== RHTO_02628 (Pyruvate carboxylase), Rhodotorula toruloides ==

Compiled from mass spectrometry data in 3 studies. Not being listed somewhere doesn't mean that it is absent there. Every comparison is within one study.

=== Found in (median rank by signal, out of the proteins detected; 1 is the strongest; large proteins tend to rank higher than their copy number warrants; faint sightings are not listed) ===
* cultured cells; no. 220 of 2800 (3 studies, 31 to 500)

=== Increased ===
* 120 h stationary phase vs 48 h exponential phase [Rhodotorula toruloides cells grown on xylose in batch bioreactors]: 2.7× (n=3)
* 168 h late stationary phase vs 48 h exponential phase [Rhodotorula toruloides cells grown on xylose in batch bioreactors]: 3× (n=3)

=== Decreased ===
* xylose vs glucose as sole carbon source [Rhodotorula toruloides CBS 14 cells grown in batch bioreactor cultures under nitrogen limitation]: 1.7× (n=3)
* xylose vs glucose as carbon source, exponential phase [Rhodotorula toruloides CCT 7815 cells grown in batch bioreactors in chemically defined mineral medium]: 2.8× (n=2)